== DPYSL2, Dihydropyrimidinase-related protein 2, Macaca mulatta ==

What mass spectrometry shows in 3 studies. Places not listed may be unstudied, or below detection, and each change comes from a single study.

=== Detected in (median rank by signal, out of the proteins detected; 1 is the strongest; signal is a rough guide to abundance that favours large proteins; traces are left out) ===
entorhinal cortex: #9 of 1300 (1 study)
primary visual cortex: #10 of 1200 (1 study)
dorsolateral prefrontal cortex: #10 of 1100 (1 study)

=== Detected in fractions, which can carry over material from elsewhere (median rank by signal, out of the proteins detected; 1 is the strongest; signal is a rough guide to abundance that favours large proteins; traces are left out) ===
prefrontal cortex, heat-stable fraction: #120 of 1200 (1 study)

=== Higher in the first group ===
water-insoluble vs water-soluble fraction, young — lens nucleus of female rhesus macaques — 7.8-fold (n=4)